== MSMEG_5817 (Bacterial SCP orthologue domain-containing protein), Mycolicibacterium smegmatis ==

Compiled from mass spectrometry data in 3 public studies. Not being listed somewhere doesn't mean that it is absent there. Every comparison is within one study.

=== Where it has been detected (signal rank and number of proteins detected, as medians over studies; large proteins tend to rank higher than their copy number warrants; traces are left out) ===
cultured cells  #780 of 3600 (3 studies, 470 to 2000)

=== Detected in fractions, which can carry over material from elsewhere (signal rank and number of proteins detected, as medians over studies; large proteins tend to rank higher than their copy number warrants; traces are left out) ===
cultured cells, ribosomes  #900 of 3100 (1 study)

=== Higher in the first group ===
Mycolicibacterium smegmatis MC2 155 cultures grown in 7H9 medium; heat shock 45 °C for 3 h vs 37 °C, wild type: 1.8x (n=3)